Danio rerio muc5.2 (Mucin 5.2)

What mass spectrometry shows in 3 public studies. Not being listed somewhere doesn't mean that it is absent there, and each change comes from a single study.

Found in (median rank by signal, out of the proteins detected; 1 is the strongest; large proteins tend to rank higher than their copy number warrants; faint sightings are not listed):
* sperm [rank 64 of 4700 (1 study)]
* atrium [rank 2700 of 5300 (1 study)]
* ventricle [rank 3300 of 5000 (1 study)]
* larval trunk [rank 3800 of 5700 (1 study)]